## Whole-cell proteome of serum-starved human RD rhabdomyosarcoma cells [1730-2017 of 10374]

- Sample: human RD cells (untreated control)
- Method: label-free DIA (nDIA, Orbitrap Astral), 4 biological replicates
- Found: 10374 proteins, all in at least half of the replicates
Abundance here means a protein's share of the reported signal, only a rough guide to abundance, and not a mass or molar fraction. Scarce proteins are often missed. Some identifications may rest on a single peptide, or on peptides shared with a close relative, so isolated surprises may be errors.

- HNRNPLL – Heterogeneous nuclear ribonucleoprotein L-like [97 ppm]
- RPL36AL – Ribosomal protein eL42-like [97 ppm]
- KRT8 – Keratin, type II cytoskeletal 8 [97 ppm]
- PTPN11 – Tyrosine-protein phosphatase non-receptor type 11 [97 ppm]
- ZMPSTE24 – CAAX prenyl protease 1 homolog [97 ppm]
- ACTR3B – Actin-related protein 3B [97 ppm]
- UBXN1 – UBX domain-containing protein 1 [97 ppm]
- TSEN34 – tRNA-splicing endonuclease subunit Sen34 [97 ppm]
- CNOT9 – CCR4-NOT transcription complex subunit 9 [97 ppm]
- CCDC6 – Coiled-coil domain-containing protein 6 [97 ppm]
- CDC73 – Parafibromin [97 ppm]
- PDCD11 – Protein RRP5 homolog [97 ppm]
- CCDC134 – Coiled-coil domain-containing protein 134 [96 ppm]
- TNS3 – Tensin-3 [96 ppm]
- ATP2B1 – Plasma membrane calcium-transporting ATPase 1 [96 ppm]
- GTF2F2 – General transcription factor IIF subunit 2 [96 ppm]
- MYH14 – Myosin-14 [96 ppm]
- SLC12A2 – Solute carrier family 12 member 2 [96 ppm]
- UQCRB – Cytochrome b-c1 complex subunit 7 [96 ppm]
- KLC2 – Kinesin light chain 2 [96 ppm]
- NEK9 – Serine/threonine-protein kinase Nek9 [96 ppm]
- DFFA – DNA fragmentation factor subunit alpha [96 ppm]
- GATD3 – Glutamine amidotransferase-like class 1 domain-containing protein 3, mitochondrial [96 ppm]
- DERA – Deoxyribose-phosphate aldolase [96 ppm]
- XRCC1 – DNA repair protein XRCC1 [96 ppm]
- CCDC124 – Coiled-coil domain-containing protein 124 [96 ppm]
- LSS – Lanosterol synthase [96 ppm]
- UBLCP1 – Ubiquitin-like domain-containing CTD phosphatase 1 [96 ppm]
- SSC5D – Soluble scavenger receptor cysteine-rich domain-containing protein SSC5D [96 ppm]
- FAM50A – Protein FAM50A [95 ppm]
- PAXBP1 – PAX3- and PAX7-binding protein 1 [95 ppm]
- OSBPL9 – Oxysterol-binding protein-related protein 9 [95 ppm]
- RRP9 – U3 small nucleolar RNA-interacting protein 2 [95 ppm]
- CHERP – Calcium homeostasis endoplasmic reticulum protein [95 ppm]
- PRPF3 – U4/U6 small nuclear ribonucleoprotein Prp3 [95 ppm]
- ECHDC1 – Ethylmalonyl-CoA decarboxylase [95 ppm]
- RBM12 – RNA-binding protein 12 [95 ppm]
- MACF1 – Microtubule-actin cross-linking factor 1, isoforms 1/2/3/4/5 [95 ppm]
- HSDL2 – Hydroxysteroid dehydrogenase-like protein 2 [95 ppm]
- CERS2 – Ceramide synthase 2 [95 ppm]
- PPP4C – Serine/threonine-protein phosphatase 4 catalytic subunit [95 ppm]
- MTX2 – Metaxin-2 [95 ppm]
- POLR2E – DNA-directed RNA polymerases I, II, and III subunit RPABC1 [95 ppm]
- PODXL – Podocalyxin [95 ppm]
- GPN1 – GPN-loop GTPase 1 [94 ppm]
- GSPT2 – Eukaryotic peptide chain release factor GTP-binding subunit ERF3B [94 ppm]
- SNX5 – Sorting nexin-5 [94 ppm]
- NDUFV1 – NADH dehydrogenase [ubiquinone] flavoprotein 1, mitochondrial [94 ppm]
- MAK16 – Protein MAK16 homolog [94 ppm]
- DPP3 – Dipeptidyl peptidase 3 [94 ppm]
- TP53BP1 – TP53-binding protein 1 [94 ppm]
- NCK1 – SH2/SH3 adapter protein NCK1 [94 ppm]
- PTGES2 – Prostaglandin E synthase 2 [94 ppm]
- PRKRA – Interferon-inducible double-stranded RNA-dependent protein kinase activator A [94 ppm]
- PON2 – Serum paraoxonase/arylesterase 2 [94 ppm]
- COX6A1 – Cytochrome c oxidase subunit 6A1, mitochondrial [94 ppm]
- POLE4 – DNA polymerase epsilon subunit 4 [94 ppm]
- NCAPD2 – Condensin complex subunit 1 [94 ppm]
- BRK1 – Protein BRICK1 [94 ppm]
- ATP6V1E1 – V-type proton ATPase subunit E 1 [93 ppm]
- UBTF – Nucleolar transcription factor 1 [93 ppm]
- MRPL39 – Large ribosomal subunit protein mL39 [93 ppm]
- NNT – NAD(P) transhydrogenase, mitochondrial [93 ppm]
- DNAJA3 – DnaJ homolog subfamily A member 3, mitochondrial [93 ppm]
- POFUT1 – GDP-fucose protein O-fucosyltransferase 1 [93 ppm]
- SEPTIN10 – Septin-10 [93 ppm]
- NDUFA9 – NADH dehydrogenase [ubiquinone] 1 alpha subcomplex subunit 9, mitochondrial [93 ppm]
- NDUFA11 – NADH dehydrogenase [ubiquinone] 1 alpha subcomplex subunit 11 [93 ppm]
- SUPT5H – Transcription elongation factor SPT5 [93 ppm]
- GMFB – Glia maturation factor beta [93 ppm]
- SRSF11 – Serine/arginine-rich splicing factor 11 [93 ppm]
- DERL1 – Derlin-1 [93 ppm]
- ZC3HAV1L – Zinc finger CCCH-type antiviral protein 1-like [93 ppm]
- SRSF5 – Serine/arginine-rich splicing factor 5 [93 ppm]
- ENSA – Alpha-endosulfine [93 ppm]
- EIF2B4 – Translation initiation factor eIF2B subunit delta [93 ppm]
- CCAR1 – Cell division cycle and apoptosis regulator protein 1 [93 ppm]
- HMOX2 – Heme oxygenase 2 [93 ppm]
- RBM25 – RNA-binding protein 25 [93 ppm]
- RAB3GAP2 – Rab3 GTPase-activating protein non-catalytic subunit [93 ppm]
- WDR18 – WD repeat-containing protein 18 [93 ppm]
- EIF2B5 – Translation initiation factor eIF2B subunit epsilon [92 ppm]
- IVD – Isovaleryl-CoA dehydrogenase, mitochondrial [92 ppm]
- TLN2 – Talin-2 [92 ppm]
- SLC16A1 – Monocarboxylate transporter 1 [92 ppm]
- QPRT – Nicotinate-nucleotide pyrophosphorylase [carboxylating] [92 ppm]
- MCMBP – Mini-chromosome maintenance complex-binding protein [92 ppm]
- MRPS7 – Small ribosomal subunit protein uS7m [92 ppm]
- NUDCD2 – NudC domain-containing protein 2 [92 ppm]
- OSTF1 – Osteoclast-stimulating factor 1 [92 ppm]
- TM9SF2 – Transmembrane 9 superfamily member 2 [92 ppm]
- SEPHS1 – Selenide, water dikinase 1 [92 ppm]
- SNW1 – SNW domain-containing protein 1 [92 ppm]
- TMA7B – Translation machinery-associated protein 7B [92 ppm]
- NCDN – Neurochondrin [92 ppm]
- UBA3 – NEDD8-activating enzyme E1 catalytic subunit [91 ppm]
- TBC1D15 – TBC1 domain family member 15 [91 ppm]
- HSPA13 – Heat shock 70 kDa protein 13 [91 ppm]
- LANCL2 – LanC-like protein 2 [91 ppm]
- MRPS2 – Small ribosomal subunit protein uS2m [91 ppm]
- RPP30 – Ribonuclease P protein subunit p30 [91 ppm]
- GEMIN4 – Gem-associated protein 4 [91 ppm]
- STXBP3 – Syntaxin-binding protein 3 [91 ppm]
- GET4 – Golgi to ER traffic protein 4 homolog [90 ppm]
- PRPSAP1 – Phosphoribosyl pyrophosphate synthase-associated protein 1 [90 ppm]
- LAMTOR3 – Ragulator complex protein LAMTOR3 [90 ppm]
- UBFD1 – Ubiquitin domain-containing protein UBFD1 [90 ppm]
- MRPL50 – Large ribosomal subunit protein mL50 [90 ppm]
- MBNL1 – Muscleblind-like protein 1 [90 ppm]
- RTCA – RNA 3'-terminal phosphate cyclase [90 ppm]
- LIMS1 – LIM and senescent cell antigen-like-containing domain protein 1 [90 ppm]
- CTPS2 – CTP synthase 2 [90 ppm]
- RBM28 – RNA-binding protein 28 [90 ppm]
- POLR2H – DNA-directed RNA polymerases I, II, and III subunit RPABC3 [90 ppm]
- NTMT1 – N-terminal Xaa-Pro-Lys N-methyltransferase 1 [90 ppm]
- RAB13 – Ras-related protein Rab-13 [90 ppm]
- TSR1 – Pre-rRNA-processing protein TSR1 homolog [90 ppm]
- RBM42 – RNA-binding protein 42 [90 ppm]
- Mgu – Uroporphyrinogen-III synthase [90 ppm]
- DCTD – Deoxycytidylate deaminase [90 ppm]
- NDUFS2 – NADH dehydrogenase [ubiquinone] iron-sulfur protein 2, mitochondrial [89 ppm]
- RBM10 – RNA-binding protein 10 [89 ppm]
- CD47 – Leukocyte surface antigen CD47 [89 ppm]
- PAIP1 – Polyadenylate-binding protein-interacting protein 1 [89 ppm]
- WDR75 – WD repeat-containing protein 75 [89 ppm]
- NUP85 – Nuclear pore complex protein Nup85 [89 ppm]
- MRPL48 – Large ribosomal subunit protein mL48 [89 ppm]
- VAMP3 – Vesicle-associated membrane protein 3 [89 ppm]
- OSTC – Oligosaccharyltransferase complex subunit OSTC [89 ppm]
- EPHA2 – Ephrin type-A receptor 2 [89 ppm]
- TOMM70 – Mitochondrial import receptor subunit TOM70 [89 ppm]
- NIF3L1 – NIF3-like protein 1 [89 ppm]
- GSDME – Gasdermin-E [89 ppm]
- GTF2A1 – Transcription initiation factor IIA subunit 1 [88 ppm]
- SDCBP – Syntenin-1 [88 ppm]
- GBA1 – Lysosomal acid glucosylceramidase [88 ppm]
- PDCL3 – Phosducin-like protein 3 [88 ppm]
- PLPBP – Pyridoxal phosphate homeostasis protein [88 ppm]
- DHFR2 – Dihydrofolate reductase 2, mitochondrial [88 ppm]
- ADI1 – Acireductone dioxygenase [88 ppm]
- MRPL1 – Large ribosomal subunit protein uL1m [88 ppm]
- COL6A1 – Collagen alpha-1(VI) chain [88 ppm]
- PMM2 – Phosphomannomutase 2 [88 ppm]
- ADPRS – ADP-ribosylhydrolase ARH3 [88 ppm]
- BAIAP2 – BAR/IMD domain-containing adapter protein 2 [88 ppm]
- TCAF1 – TRPM8 channel-associated factor 1 [88 ppm]
- POLR1C – DNA-directed RNA polymerases I and III subunit RPAC1 [88 ppm]
- LZIC – Protein LZIC [88 ppm]
- UCK2 – Uridine-cytidine kinase 2 [88 ppm]
- RFC5 – Replication factor C subunit 5 [88 ppm]
- CEBPZ – CCAAT/enhancer-binding protein zeta [88 ppm]
- LOC102724159 – Utp12 domain-containing protein [87 ppm]
- KDM1A – Lysine-specific histone demethylase 1A [87 ppm]
- UBXN4 – UBX domain-containing protein 4 [87 ppm]
- GNL1 – Guanine nucleotide-binding protein-like 1 [87 ppm]
- SNTB2 – Beta-2-syntrophin [87 ppm]
- AFG3L2 – Mitochondrial inner membrane m-AAA protease component AFG3L2 [87 ppm]
- MRPL3 – Large ribosomal subunit protein uL3m [87 ppm]
- SLC29A1 – Equilibrative nucleoside transporter 1 [87 ppm]
- GLIPR2 – Golgi-associated plant pathogenesis-related protein 1 [87 ppm]
- NUP160 – Nuclear pore complex protein Nup160 [87 ppm]
- P4HA2 – Prolyl 4-hydroxylase subunit alpha-2 [87 ppm]
- NMT2 – Glycylpeptide N-tetradecanoyltransferase 2 [87 ppm]
- TOR1AIP2 – Torsin-1A-interacting protein 2 [87 ppm]
- CPOX – Oxygen-dependent coproporphyrinogen-III oxidase, mitochondrial [87 ppm]
- CSRP2 – Cysteine and glycine-rich protein 2 [87 ppm]
- FLOT2 – Flotillin-2 [87 ppm]
- NAA25 – N-alpha-acetyltransferase 25, NatB auxiliary subunit [86 ppm]
- MRPL4 – Large ribosomal subunit protein uL4m [86 ppm]
- NUDT4 – Diphosphoinositol polyphosphate phosphohydrolase 2 [86 ppm]
- CBX1 – Chromobox protein homolog 1 [86 ppm]
- TRPC5 – Short transient receptor potential channel 5 [86 ppm]
- BUD31 – Protein BUD31 homolog [86 ppm]
- COPS5 – COP9 signalosome complex subunit 5 [86 ppm]
- SNTB1 – Beta-1-syntrophin [86 ppm]
- WDR5 – WD repeat-containing protein 5 [86 ppm]
- HTT – Huntingtin [86 ppm]
- LRRFIP1 – Leucine-rich repeat flightless-interacting protein 1 [86 ppm]
- STX12 – Syntaxin-12 [86 ppm]
- BCL2L13 – Bcl-2-like protein 13 [86 ppm]
- FNTA – Protein farnesyltransferase/geranylgeranyltransferase type-1 subunit alpha [86 ppm]
- SLC35B2 – Adenosine 3'-phospho 5'-phosphosulfate transporter 1 [86 ppm]
- ACBD3 – Golgi resident protein GCP60 [86 ppm]
- PPFIBP1 – Liprin-beta-1 [86 ppm]
- ACOX1 – Peroxisomal acyl-coenzyme A oxidase 1 [86 ppm]
- OPA1 – Dynamin-like GTPase OPA1, mitochondrial [86 ppm]
- RAB5B – Ras-related protein Rab-5B [86 ppm]
- CSTF1 – Cleavage stimulation factor subunit 1 [85 ppm]
- NHP2 – H/ACA ribonucleoprotein complex subunit 2 [85 ppm]
- NIP7 – 60S ribosome subunit biogenesis protein NIP7 homolog [85 ppm]
- AAMP – Angio-associated migratory cell protein [85 ppm]
- RNMT – mRNA cap guanine-N(7) methyltransferase [85 ppm]
- SEC63 – Translocation protein SEC63 homolog [85 ppm]
- ASPH – Aspartyl/asparaginyl beta-hydroxylase [85 ppm]
- MOXD1 – DBH-like monooxygenase protein 1 [85 ppm]
- METAP1 – Methionine aminopeptidase 1 [85 ppm]
- PUS7 – Pseudouridylate synthase 7 homolog [85 ppm]
- RAB6A – Ras-related protein Rab-6A [85 ppm]
- LGALS3BP – Galectin-3-binding protein [85 ppm]
- MAPK14 – Mitogen-activated protein kinase 14 [85 ppm]
- SON – Protein SON [85 ppm]
- NUP43 – Nucleoporin Nup43 [85 ppm]
- BCAT2 – Branched-chain-amino-acid aminotransferase, mitochondrial [85 ppm]
- VRK1 – Serine/threonine-protein kinase VRK1 [85 ppm]
- NOSIP – Nitric oxide synthase-interacting protein [85 ppm]
- USP15 – Ubiquitin carboxyl-terminal hydrolase 15 [85 ppm]
- PTRH2 – Peptidyl-tRNA hydrolase 2, mitochondrial [85 ppm]
- MIX23 – Protein MIX23 [85 ppm]
- APOL2 – Apolipoprotein L2 [84 ppm]
- AGFG1 – Arf-GAP domain and FG repeat-containing protein 1 [84 ppm]
- PTBP3 – Polypyrimidine tract-binding protein 3 [84 ppm]
- GLMN – Glomulin [84 ppm]
- SEC61A2 – Protein transport protein Sec61 subunit alpha isoform 2 [84 ppm]
- AP2S1 – AP-2 complex subunit sigma [84 ppm]
- MRPL9 – Large ribosomal subunit protein bL9m [84 ppm]
- NUP50 – Nuclear pore complex protein Nup50 [84 ppm]
- NDUFS4 – NADH dehydrogenase [ubiquinone] iron-sulfur protein 4, mitochondrial [84 ppm]
- MRPL22 – Large ribosomal subunit protein uL22m [84 ppm]
- PFN3 – Profilin-3 [84 ppm]
- PDCD4 – Programmed cell death protein 4 [84 ppm]
- ATP6V1C1 – V-type proton ATPase subunit C 1 [84 ppm]
- OGDH – 2-oxoglutarate dehydrogenase complex component E1 [84 ppm]
- PKN2 – Serine/threonine-protein kinase N2 [84 ppm]
- LSM12 – Protein LSM12 [84 ppm]
- RHOG – Rho-related GTP-binding protein RhoG [84 ppm]
- ARHGAP17 – Rho GTPase-activating protein 17 [83 ppm]
- KIF2A – Kinesin-like protein KIF2A [83 ppm]
- DDRGK1 – DDRGK domain-containing protein 1 [83 ppm]
- ACAD9 – Complex I assembly factor ACAD9, mitochondrial [83 ppm]
- RCN2 – Reticulocalbin-2 [83 ppm]
- LIN28B – Protein lin-28 homolog B [83 ppm]
- SLK – STE20-like serine/threonine-protein kinase [83 ppm]
- RANBP2 – E3 SUMO-protein ligase RanBP2 [83 ppm]
- NCAPH – Condensin complex subunit 2 [83 ppm]
- LSM6 – U6 snRNA-associated Sm-like protein LSm6 [83 ppm]
- GLTP – Glycolipid transfer protein [83 ppm]
- ETHE1 – Persulfide dioxygenase ETHE1, mitochondrial [83 ppm]
- GSTK1 – Glutathione S-transferase kappa 1 [82 ppm]
- NUP188 – Nucleoporin NUP188 [82 ppm]
- TJP1 – Tight junction protein 1 [82 ppm]
- MRPL24 – Large ribosomal subunit protein uL24m [82 ppm]
- TPM1 – Tropomyosin alpha-1 chain [82 ppm]
- WDR36 – WD repeat-containing protein 36 [82 ppm]
- SLC25A22 – Mitochondrial glutamate carrier 1 [82 ppm]
- TIPRL – TIP41-like protein [82 ppm]
- LSM1 – U6 snRNA-associated Sm-like protein LSm1 [82 ppm]
- UAP1L1 – UDP-N-acetylhexosamine pyrophosphorylase-like protein 1 [82 ppm]
- GMPPB – Mannose-1-phosphate guanylyltransferase catalytic subunit beta [82 ppm]
- HGS – Hepatocyte growth factor-regulated tyrosine kinase substrate [82 ppm]
- NAE1 – NEDD8-activating enzyme E1 regulatory subunit [82 ppm]
- CEP170 – Centrosomal protein of 170 kDa [82 ppm]
- CBS – Cystathionine beta-synthase [82 ppm]
- ARFIP1 – Arfaptin-1 [82 ppm]
- EBP – 3-beta-hydroxysteroid-Delta(8),Delta(7)-isomerase [82 ppm]
- TOE1 – Target of EGR1 protein 1 [82 ppm]
- KPNA6 – Importin subunit alpha-7 [82 ppm]
- POLR2G – DNA-directed RNA polymerase II subunit RPB7 [82 ppm]
- GALNT7 – N-acetylgalactosaminyltransferase 7 [82 ppm]
- FDFT1 – Squalene synthase [82 ppm]
- ANXA13 – Annexin A13 [81 ppm]
- ISOC1 – Isochorismatase domain-containing protein 1 [81 ppm]
- NUFIP2 – FMR1-interacting protein NUFIP2 [81 ppm]
- OSGEP – tRNA N6-adenosine threonylcarbamoyltransferase [81 ppm]
- IST1 – IST1 homolog [81 ppm]
- PEF1 – Peflin [81 ppm]
- POLD1 – DNA polymerase delta catalytic subunit [81 ppm]
- EXOSC9 – Exosome complex component RRP45 [81 ppm]
- NRM – Nurim [81 ppm]
- UHRF1 – E3 ubiquitin-protein ligase UHRF1 [81 ppm]
- ATP6V0D2 – V-type proton ATPase subunit d 2 [81 ppm]
- USP7 – Ubiquitin carboxyl-terminal hydrolase 7 [81 ppm]
- ARL6IP4 – ADP-ribosylation factor-like protein 6-interacting protein 4 [81 ppm]
- NDUFB3 – NADH dehydrogenase [ubiquinone] 1 beta subcomplex subunit 3 [81 ppm]
- ACOT1 – Acyl-coenzyme A thioesterase 1 [81 ppm]
- WDR3 – WD repeat-containing protein 3 [81 ppm]
- STAG3 – Cohesin subunit SA-3 [81 ppm]
- SOAT1 – Sterol O-acyltransferase 1 [81 ppm]
- PPP1R10 – Serine/threonine-protein phosphatase 1 regulatory subunit 10 [81 ppm]
- SAMM50 – Sorting and assembly machinery component 50 homolog [81 ppm]
- CHMP3 – Charged multivesicular body protein 3 [80 ppm]
- UBE2V2 – Ubiquitin-conjugating enzyme E2 variant 2 [80 ppm]
- HGH1 – Protein HGH1 homolog [80 ppm]
- PDLIM4 – PDZ and LIM domain protein 4 [80 ppm]
- POLR2K – DNA-directed RNA polymerases I, II, and III subunit RPABC4 [80 ppm]
- ZC3H15 – Zinc finger CCCH domain-containing protein 15 [80 ppm]
- RAE1 – mRNA export factor RAE1 [80 ppm]
- PBK – Lymphokine-activated killer T-cell-originated protein kinase [80 ppm]
- CSTF3 – Cleavage stimulation factor subunit 3 [80 ppm]